**PS 37:1**

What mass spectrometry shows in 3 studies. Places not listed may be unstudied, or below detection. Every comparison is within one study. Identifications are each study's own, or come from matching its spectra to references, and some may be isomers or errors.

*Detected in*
- frontal cortex (Homo sapiens)  1 study
- colon (Rattus norvegicus)  1 study
- intestinal neoplasm (Rattus norvegicus)  1 study

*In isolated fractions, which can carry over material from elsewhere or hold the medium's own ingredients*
- frontal cortex, extracellular vesicles (Homo sapiens)  1 study

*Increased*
- 10 days after rotator cuff tear vs before tear [left supraspinatus muscle of rats]: 1.5x (n=5)